**Zc3h8 (Zinc finger CCCH domain-containing protein 8), Mus musculus [Q9JJ48]**

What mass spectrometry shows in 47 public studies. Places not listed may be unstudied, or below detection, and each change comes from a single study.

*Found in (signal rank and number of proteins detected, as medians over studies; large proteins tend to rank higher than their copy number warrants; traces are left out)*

* Hepa 1-6 cells — #1900 of 4500 (1 study)
* Neuro-2a cells — #2800 of 7200 (2 studies, 1800 to 3900)
* ML-1 cells — #2800 of 7000 (1 study)
* KP-1 cells — #2100 of 3600 (1 study)
* B16-F10 cells — #3600 of 7400 (1 study)
* embryonic stem cells — #3200 of 5400 (12 studies, middle half 2900 to 3600)
* BV-2 cells — #4000 of 7100 (2 studies, 3000 to 5000)
* spermatocytes — #4000 of 7000 (1 study)
* pancreatic cancer organoids — #3500 of 5100 (1 study)
* round spermatids — #4100 of 7000 (1 study)
* lymph node T cells — #4200 of 7000 (1 study)
* CD8+ T cells — #4300 of 6900 (4 studies, 3800 to 4700)
* CGR8 cells — #4200 of 6000 (1 study)
* spermatogonia — #5000 of 7300 (1 study)
* IMG microglial cells — #5400 of 8100 (1 study)
* blood progenitor cells — #5600 of 8300 (1 study)

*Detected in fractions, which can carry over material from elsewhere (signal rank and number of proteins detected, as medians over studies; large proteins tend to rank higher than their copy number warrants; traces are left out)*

* embryonic stem cells, chromatin — #1200 of 5400 (2 studies, 710 to 1600)
* embryonic stem cells, nucleus — #1700 of 6700 (1 study)

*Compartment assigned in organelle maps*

* nucleus, non-chromatin — E14TG2a cells

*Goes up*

* CD19+ B cells sorted from lymph nodes of adult C57BL/6 mice; LPS and IL-4 (24 h) vs naive: 2.3-fold (n=3)
* primary CD4+ T cells from mice transduced with an empty vector; CD3/CD28 activation for 48 h vs non-stimulated, empty vector: 1.7-fold (n=4)
* mouse embryonic stem cells (E14TG2a) differentiated towards epiblast-like cells; 24 h of epiblast-like cell induction vs untreated: 1.6-fold (n=4)
* mouse embryonic stem cells (E14TG2a) differentiated towards epiblast-like cells; 72 h of epiblast-like cell induction vs untreated: 1.8-fold (n=4)
* mouse E14Tg2a embryonic stem cells; serum/LIF steady state vs 2iL ground state: 1.6-fold (n=3)
* mouse E14Tg2a embryonic stem cells; epiblast-like stem cells (72 h) vs 2iL ground state: 2.2-fold (n=3)
* mouse E14Tg2a embryonic stem cells; 2iL to serum/LIF for 3 days vs 2iL: 2.1-fold (n=3)
* mouse E14Tg2a embryonic stem cells; 2iL to serum/LIF for 7 days vs 2iL: 1.9-fold (n=3)
* intestinal epithelial cells isolated from the colon of mice; wild-type Citrobacter rodentium infection vs uninfected: 1.6-fold (n=2)
* mouse MBEC4 brain microvascular endothelial cells; low arginine vs normal arginine medium, both with DMSO: 1.7-fold (n=3)
* mouse MBEC4 brain microvascular endothelial cells; low arginine vs normal arginine medium, both with GCN2iB: 2-fold (n=3)

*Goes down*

* primary B cells from mouse lymph nodes, activated in culture; rapamycin vs no rapamycin, both with anti-IgM + anti-CD40 + IL-4: 3.5-fold (n=3)
* cytoplasmic fraction of bone marrow cells from INR leukemic mice co-cultured with bone marrow endothelial cells; Compound 27 Elovl1 inhibitor (5 days) vs vehicle: 1.7-fold (n=3)
* chromatin purified by SPACE from 46C mouse embryonic stem cells; 2i + LIF medium vs serum + LIF medium: 1.6-fold (n=2)
* mouse embryonic stem cell-derived gastruloids; 96 h vs 0 h: 1.6-fold (n=3)
* mouse embryonic stem cell-derived gastruloids; 120 h vs 0 h: 1.6-fold (n=3)
* mouse embryonic stem cell-derived gastruloids; 72 h vs 0 h: 1.7-fold (n=3)
* mouse embryonic fibroblast (MEF) cells; osmotic stress (sucrose 450 mosm/L, 24 h) vs control medium, both mock transfected: 3-fold (n=5)
* primary hepatocytes isolated from liver of adult male C57BL/6NTac mice and 2D-cultured vs liver of adult male C57BL/6NTac mice; 24 h 2D culture of primary hepatocytes vs whole liver: 2-fold (n=8)
* sorted male germ cells from mouse testis; early diplotene vs late pachytene spermatocytes: 1.7-fold (n=3)

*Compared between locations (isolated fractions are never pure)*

* Mus musculus nuclear extract; lung vs liver, ZT10: 3-fold lower (n=3)

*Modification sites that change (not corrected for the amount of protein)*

* S177 phosphorylation (Q9JJ48): cultured hippocampal neurons from mouse embryos (DIV21); high KCl (56 mM, 5 min) vs low KCl (5.6 mM, 5 min): 2-fold higher (n=4)
* S177 phosphorylation (Q9JJ48): hippocampus of adult male C57BL/6N mice; pilocarpine-induced status epilepticus vs mock treatment, both 4 h after, diazepam given to both: 1.5-fold lower (n=4)
* S67 phosphorylation (Q9JJ48): mouse Ba/F3 cells expressing FLT3-ITD with the insertion in the juxtamembrane domain; quizartinib (24 h) vs untreated: 2-fold lower (n=4)